SLX9 – Ribosome biogenesis protein SLX9 homolog, Homo sapiens (entries 1 to 247 of 494)

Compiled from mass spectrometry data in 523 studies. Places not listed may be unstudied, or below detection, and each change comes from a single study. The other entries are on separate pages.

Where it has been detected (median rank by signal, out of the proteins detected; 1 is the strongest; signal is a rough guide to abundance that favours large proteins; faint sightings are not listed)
- Flp-In T-REx 293 cells [#740 of 8300 (1 study)]
- VL-17A cells [#930 of 6100 (1 study)]
- brain endothelial cells [#1200 of 8500 (1 study)]
- aortic endothelial cells [#1300 of 8600 (1 study)]
- kidney endothelial cells [#1500 of 8500 (1 study)]
- DU145 cells [#1300 of 6200 (2 studies, 250 to 2300)]
- lung endothelial cells [#1600 of 8500 (1 study)]
- LUHMES cells [#1300 of 4700 (2 studies, 1100 to 1500)]
- trophectoderm-like cells [#1800 of 8600 (1 study)]
- HMy2.C1R cells [#1700 of 7700 (1 study)]
- OE33 cells [#1500 of 5500 (1 study)]
- cardiac endothelial cells [#1900 of 8400 (1 study)]
- RD cells (Homo sapiens with Enterovirus A71) [#1000 of 2600 (1 study)]
- PSN1 cells [#1900 of 8900 (1 study)]
- blood outgrowth endothelial cells [#1900 of 8300 (1 study)]
- liver endothelial cells [#2000 of 8400 (1 study)]
- triple-negative breast cancer cells [#1000 of 2300 (1 study)]
- HL-60 cells [#1700 of 5700 (3 studies, 1600 to 3700)]
- K029A cells [#1800 of 6600 (1 study)]
- DAOY cells [#1700 of 5900 (2 studies, 860 to 2600)]
- KYSE-270 cells [#2100 of 8300 (1 study)]
- SK-BR-3 cells [#1800 of 5700 (2 studies, 1400 to 2100)]
- MEG-01 cells [#2000 of 7300 (2 studies, 1600 to 2400)]
- SK-MEL-147 cells [#2100 of 8000 (1 study)]
- H1299 cells [#1900 of 5900 (2 studies, 1700 to 2000)]
- KM12C cells [#2000 of 6800 (1 study)]
- HD-MB03 cells [#1600 of 4300 (2 studies, 1400 to 1800)]
- OCI cells [#1400 of 2900 (1 study)]
- KM12 cells [#2100 of 6700 (1 study)]
- Burkitt lymphoma tumor [#1800 of 4900 (1 study)]
- MOLM-13 cells [#2000 of 5800 (2 studies, 1400 to 2500)]
- AML cells [#2100 of 6200 (2 studies, 2000 to 2300)]
- MDA-MB-231-LM2 cells [#2000 of 5600 (1 study)]
- blastocyst [#2100 of 5800 (1 study)]
- induced pluripotent stem cells [#2500 of 7700 (14 studies, middle half 2200 to 3100)]
- OV231 cells [#2400 of 7200 (1 study)]
- KM12SM cells [#2300 of 6700 (1 study)]
- RPMI-8226 cells [#2300 of 6200 (2 studies, 2200 to 2300)]
- T-REx-293 cells [#2400 of 7100 (2 studies, 2300 to 2600)]
- ES-2 cells [#2000 of 4800 (1 study)]
- BLM cells [#2600 of 7700 (1 study)]
- EGI-1 cells [#2200 of 5800 (1 study)]
- hematopoietic stem cells [#1700 of 3500 (1 study)]
- Hep3B2.1-7 cells [#2400 of 6600 (1 study)]
- SW620 cells [#2400 of 6800 (3 studies, 1600 to 2900)]
- iPSC-derived cardiomyocytes [#2800 of 8600 (2 studies, 2300 to 3300)]
- LS174T cells [#2300 of 6000 (1 study)]
- A2780 cells [#2600 of 7300 (3 studies, 1800 to 3800)]
- 1321N1 cells [#3200 of 11000 (1 study)]
- OV81.2 cells [#2600 of 7200 (1 study)]
- cultured cancer cells [#2800 of 8300 (1 study)]
- stem cell-derived cerebral organoids [#2300 of 5600 (1 study)]
- pluripotent stem cells [#2300 of 5600 (1 study)]
- HEK293T cells [#2400 of 6100 (30 studies, middle half 2100 to 2900)]
- Merkel cell carcinoma xenograft tumor (Homo sapiens with Mus musculus) [#3200 of 11000 (1 study)]
- Jurkat cells [#2600 of 6700 (12 studies, middle half 2200 to 3200)]
- HEK293A cells [#2100 of 4400 (1 study)]
- embryonic stem cells [#2600 of 7100 (6 studies, 1600 to 3800)]
- MelJuSo cells [#2600 of 6700 (1 study)]
- ChiPS4 cells [#2000 of 3900 (1 study)]
- SW480 cells [#2600 of 6900 (7 studies, 1200 to 3100)]
- NCI-H1975 cells [#2800 of 7900 (1 study)]
- HEK293 cells [#2600 of 6900 (33 studies, middle half 2300 to 3300)]
- HMC3 cells [#2900 of 8100 (2 studies, 2000 to 3700)]
- MCF10A cells [#2700 of 7200 (5 studies, 1700 to 3200)]
- NT2-D1 cells [#2200 of 4800 (1 study)]
- prostate tumor orthograft (Homo sapiens with Mus musculus) [#1800 of 3100 (1 study)]
- RMG-1 cells [#1600 of 2500 (1 study)]
- MEL202 R625G-DEG cells [#2900 of 7900 (1 study)]
- LM2 cells [#2800 of 7400 (1 study)]
- A431 cells [#2900 of 8000 (2 studies, 2500 to 3300)]
- tumor pericytes [#2500 of 5600 (1 study)]
- T cells [#2100 of 4000 (1 study)]
- HCT116 cells [#2600 of 6300 (21 studies, middle half 2300 to 3000)]
- RKO cells [#2600 of 6300 (4 studies, 2100 to 3700)]
- stem cell-derived islets [#2300 of 4700 (1 study)]
- THP-1 macrophages [#2800 of 7100 (1 study)]
- KCNR cells [#3100 of 8700 (1 study)]
- CD4+ T cells [#3000 of 7700 (2 studies, 2100 to 3800)]
- Ramos cells [#2700 of 6600 (3 studies, 2600 to 3800)]
- mobilized peripheral blood CD34+ cells [#3100 of 8300 (1 study)]
- pancreatic cancer cells [#2700 of 6300 (3 studies, 1800 to 3700)]
- HepG2 cells [#2900 of 7200 (15 studies, middle half 2500 to 3300)]
- Panc-1 cells [#2800 of 6600 (5 studies, 1600 to 3600)]
- IGROV1 cells [#2500 of 5200 (1 study)]
- SK-MEL-2 cells [#2800 of 6600 (1 study)]
- SK-MEL-28 cells [#3600 of 11000 (1 study)]
- QBI-293 cells [#2900 of 7000 (1 study)]
- T-ALL cells [#3000 of 7500 (1 study)]
- K562 cells [#2700 of 6200 (18 studies, middle half 1800 to 3100)]
- MD55A3 cells [#3000 of 7700 (1 study)]
- jejunal enteroids [#2900 of 6700 (1 study)]
- HAP1 cells [#2900 of 7100 (9 studies, middle half 2500 to 3900)]
- MCF7 and T47D cells [#3000 of 7400 (1 study)]
- MIA PaCa-2 cells [#2700 of 6100 (6 studies, 1700 to 3200)]
- giant cell tumor of bone cells [#3000 of 7000 (1 study)]
- iPS cells [#3000 of 7100 (2 studies, 2900 to 3000)]
- SEM cells [#3200 of 8100 (1 study)]
- MAST109 cells [#3300 of 8700 (1 study)]
- T47D cells [#2700 of 5700 (2 studies, 2700 to 2800)]
- OVCAR-3 cells [#3300 of 8700 (2 studies, 3200 to 3500)]
- MM.1S cells [#3000 of 6800 (5 studies, 1400 to 4600)]
- U2OS cells [#3100 of 7400 (9 studies, middle half 2400 to 4000)]
- DLD-1 cells [#3400 of 8900 (3 studies, 3100 to 3900)]
- NIH:OVCAR-3 cells [#2500 of 4900 (1 study)]
- SaOS-2 cells [#3000 of 7000 (1 study)]
- MCF-7 cells [#3100 of 7300 (12 studies, middle half 1900 to 3800)]
- iPSC-derived neurons [#3300 of 8100 (3 studies, 2200 to 5700)]
- Mast97 cells [#3400 of 8700 (1 study)]
- A549 cells (Homo sapiens with Simian adenovirus Y25 with Severe acute respiratory syndrome coronavirus 2) [#2900 of 6400 (1 study)]
- osteosarcoma cells [#3100 of 7100 (1 study)]
- LNCaP AI cells [#3000 of 6700 (1 study)]
- cancer cell lines [#3100 of 6900 (2 studies, 3000 to 3100)]
- dermal fibroblasts [#2600 of 4900 (2 studies, 1200 to 3900)]
- colon cancer cells [#2900 of 6100 (1 study)]
- UT-7 cells [#2800 of 5900 (1 study)]
- ovarian clear cell carcinoma cells [#2900 of 6100 (1 study)]
- SU.86.86 cells [#3300 of 7900 (1 study)]
- ABC-1 cells [#2200 of 3300 (1 study)]
- SUM159PT cells [#2800 of 5600 (5 studies, 1800 to 4100)]
- HT-1080 cells [#3000 of 6600 (4 studies, 2500 to 3500)]
- MFM223 and MDA-MB-231 cells [#3100 of 6900 (1 study)]
- imBMEP-A cells [#2200 of 3500 (1 study)]
- 1BR3-hTERT cells [#3200 of 7400 (1 study)]
- iPSC-derived cardiomyocyte differentiation culture [#2500 of 4400 (1 study)]
- SNU-423 cells [#3100 of 6600 (1 study)]
- Huh7 cells (Homo sapiens with MERS coronavirus) [#3100 of 6900 (1 study)]
- lymphoma cell lines [#3600 of 9100 (1 study)]
- HT-29 cells [#3600 of 9100 (3 studies, 2300 to 3900)]
- Caco-2 cells [#3200 of 6800 (3 studies, 2100 to 4800)]
- U-87 MG cells [#3400 of 7900 (2 studies, 2700 to 4200)]
- HEL cells [#2800 of 5500 (1 study)]
- Huh7 cells [#3300 of 7600 (7 studies, 2100 to 5100)]
- A375 cells [#3100 of 6500 (8 studies, middle half 2400 to 3500)]
- AMO-1 cells [#2400 of 3900 (2 studies, 1400 to 3400)]
- HUVEC [#3600 of 8500 (3 studies, 1500 to 3900)]
- SK-OV-3 cells [#2700 of 4900 (1 study)]
- MDA-MB-231 cells [#3100 of 6400 (10 studies, middle half 3000 to 3300)]
- MM6 cells [#3000 of 5900 (1 study)]
- SH-SY5Y cells [#3500 of 8000 (10 studies, middle half 3100 to 3900)]
- SIG-M5 cells [#3000 of 5800 (1 study)]
- HEL92.1.7 cells [#3000 of 5800 (1 study)]
- SK-N-BE(2)-C cells [#2700 of 4700 (1 study)]
- PC-3 cells [#3300 of 7200 (6 studies, 1600 to 4100)]
- CHME3 cells [#2400 of 3800 (1 study)]
- HCT-15 cells [#2900 of 5400 (1 study)]
- UM-UC-3 cells [#2900 of 5200 (1 study)]
- LPS141 cells [#3300 of 6600 (1 study)]
- LP-1 cells [#3600 of 8100 (1 study)]
- bone marrow mesenchymal stem cells [#3400 of 7100 (1 study)]
- neural stem cells [#3700 of 8400 (2 studies, 3200 to 4200)]
- A549 cells (Homo sapiens with Influenza B virus) [#2900 of 5300 (1 study)]
- A549 cells [#3500 of 7400 (15 studies, middle half 2900 to 3900)]
- AGS cells [#2900 of 5300 (3 studies, 2800 to 3400)]
- skin fibroblasts [#3500 of 7300 (2 studies, 3400 to 3600)]
- aortic smooth muscle cells [#3000 of 5300 (1 study)]
- HaCaT cells [#3700 of 8400 (3 studies, 3500 to 5000)]
- BE(2)-C cells [#3500 of 7400 (1 study)]
- LNCaP cells [#3300 of 6600 (3 studies, 2700 to 4000)]
- PLB-985 cells [#3200 of 5900 (1 study)]
- EA.hy926 cells [#3600 of 7900 (2 studies, 3300 to 4000)]
- GAMG cells [#3600 of 7400 (1 study)]
- H460 cells [#3400 of 6500 (1 study)]
- BT-474 cells [#3700 of 7700 (2 studies, 3100 to 4200)]
- naive pluripotent stem cells [#2700 of 4300 (1 study)]
- Mono-Mac-6 cells [#3200 of 6000 (1 study)]
- HK-2 cells (Homo sapiens with Severe acute respiratory syndrome coronavirus 2) [#2800 of 4300 (1 study)]
- fibroblasts (Homo sapiens with Human betaherpesvirus 5) [#3500 of 6900 (1 study)]
- SKM-1 cells [#3300 of 6000 (1 study)]
- JHOC-5 cells [#3500 of 6900 (2 studies, 3400 to 3600)]
- A549-ACE2 cells (Homo sapiens with Severe acute respiratory syndrome coronavirus 2) [#3200 of 5700 (2 studies, 2900 to 3500)]
- VCaP cells [#3400 of 6300 (2 studies, 2900 to 3800)]
- OCI-AML5 cells [#3300 of 5900 (1 study)]
- cholangiocytes [#3700 of 7500 (1 study)]
- EBC-1 cells [#3600 of 7100 (1 study)]
- colon organoids [#3700 of 7500 (1 study)]
- SD-1 cells [#3200 of 5700 (1 study)]
- glioma stem cells [#4000 of 8500 (2 studies, 3300 to 4600)]
- HUVEC-CS cells [#3300 of 5900 (1 study)]
- fibroblasts [#3500 of 6800 (3 studies, 1800 to 4200)]
- leukemic stem/progenitor cells [#3800 of 7800 (1 study)]
- neurons [#3300 of 5800 (1 study)]
- SET-2 cells [#3300 of 5900 (1 study)]
- MV4-11 cells [#3500 of 6700 (4 studies, 2800 to 4900)]
- 22Rv1 cells [#3300 of 6000 (3 studies, 2900 to 3800)]
- Kasumi-1 cells [#3400 of 5900 (1 study)]
- iPSC-derived endothelial cells [#3600 of 6700 (1 study)]
- U937 cells [#3300 of 5800 (3 studies, 2900 to 3400)]
- HBEC3-KT cells [#3000 of 4600 (1 study)]
- double-positive cells [#3300 of 5800 (1 study)]
- TIG-3 cells [#3600 of 6700 (1 study)]
- luminal progenitor cells [#3400 of 5800 (1 study)]
- MOLT-4 cells [#3300 of 5600 (2 studies, 2600 to 4000)]
- RC-K8 cells [#3900 of 7800 (1 study)]
- umbilical vein endothelial cells [#3600 of 6500 (1 study)]
- OECM-1 cells [#3600 of 6700 (1 study)]
- HEK293 Flp-In cells [#4100 of 8400 (1 study)]
- AsPC-1 cells [#3600 of 6700 (1 study)]
- Flp-In 293 cells [#3900 of 7700 (1 study)]
- OPM-2 cells [#4000 of 8100 (1 study)]
- gastric cancer cell lines [#3900 of 7500 (1 study)]
- bone marrow plasma cells [#3500 of 5900 (1 study)]
- dermal microvascular endothelial cells [#3700 of 6700 (2 studies, 3000 to 4400)]
- cultured breast cell line [#3700 of 6900 (1 study)]
- OVSAHO cells [#3200 of 5000 (1 study)]
- prostate cancer cells [#3800 of 7100 (3 studies, 1200 to 4700)]
- NCI-H292 cells [#3500 of 6000 (1 study)]
- OVCAR-8 cells [#3600 of 6300 (2 studies, 3500 to 3700)]
- HPAC cells [#3600 of 6100 (1 study)]
- 293T cells (Homo sapiens with Severe acute respiratory syndrome coronavirus 2) [#4000 of 7600 (1 study)]
- A1847 cells [#3000 of 4400 (1 study)]
- hESC-derived organoids [#3900 of 7200 (1 study)]
- SKOV3-IP1 cells [#3600 of 6300 (1 study)]
- A375R cells [#3500 of 5600 (1 study)]
- A549 cells (Homo sapiens with Severe acute respiratory syndrome coronavirus 2) [#3600 of 6000 (2 studies, 2700 to 4400)]
- NCI-H2030 cells [#3600 of 6200 (1 study)]
- A549 cells (Homo sapiens with Human adenovirus C serotype 5) [#3500 of 5600 (1 study)]
- 293T cells [#4000 of 7600 (1 study)]
- SW1463 cells [#4300 of 8600 (1 study)]
- melanoma cells [#4000 of 7400 (1 study)]
- A549-ACE2 cells [#3500 of 5700 (3 studies, 2900 to 3600)]
- neural progenitor cells [#3800 of 6500 (2 studies, 3000 to 4600)]
- HaCaT cells (Homo sapiens with Human alphaherpesvirus 1) [#3600 of 5800 (1 study)]
- RS4;11 cells [#3600 of 5800 (1 study)]
- ML-2 cells [#3600 of 5800 (1 study)]
- TEX cells [#3900 of 6800 (1 study)]
- T24 cells [#4200 of 7700 (2 studies, 3600 to 4800)]
- breast [#3600 of 5900 (1 study)]
- THP-1 cells [#3700 of 6100 (7 studies, 2200 to 4600)]
- SK-N-SH cells (Homo sapiens with Severe acute respiratory syndrome coronavirus 2) [#3200 of 4600 (1 study)]
- THP-1 macrophages (Homo sapiens with Vaccinia virus) [#4000 of 7200 (1 study)]
- BJ-5ta cells [#3800 of 6400 (1 study)]
- OCI-AML3 cells [#3700 of 6000 (1 study)]
- MDA-MB-468 cells [#3900 of 6700 (3 studies, 2500 to 4100)]
- Caco-2 cells (Homo sapiens with Severe acute respiratory syndrome coronavirus 2) [#3400 of 4900 (3 studies, 2000 to 4800)]
- JeKo-1 cells [#3600 of 5500 (1 study)]
- Calu-3 cells [#4200 of 7400 (2 studies, 3300 to 5000)]
- LS180 cells [#5000 of 11000 (1 study)]
- liver sinusoidal endothelial cells [#4000 of 6800 (1 study)]
- GSC456 glioblastoma stem cells [#4100 of 7000 (1 study)]
- NCI-H660 cells [#4700 of 9500 (1 study)]
- H4 cells [#3500 of 5100 (1 study)]
- KG-1 cells [#3800 of 6000 (1 study)]
- AC16 cells [#3900 of 6500 (2 studies, 3900 to 4000)]
- HFFF-TERT fibroblasts (Homo sapiens with human cytomegalovirus) [#3700 of 5800 (1 study)]
- GP2d cells [#3900 of 6200 (1 study)]
- PL-21 cells [#3700 of 5700 (1 study)]